TNNT2 – troponin T type 2 (cardiac), Equus caballus

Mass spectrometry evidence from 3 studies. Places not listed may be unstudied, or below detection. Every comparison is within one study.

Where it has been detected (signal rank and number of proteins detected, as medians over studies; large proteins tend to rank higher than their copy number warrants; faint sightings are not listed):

- left ventricle: #170 of 3600 (2 studies, 110 to 240)
- right ventricle: #220 of 4600 (1 study)
- left atrium: #270 of 3100 (3 studies, 79 to 310)
- right atrium: #360 of 3900 (2 studies, 330 to 380)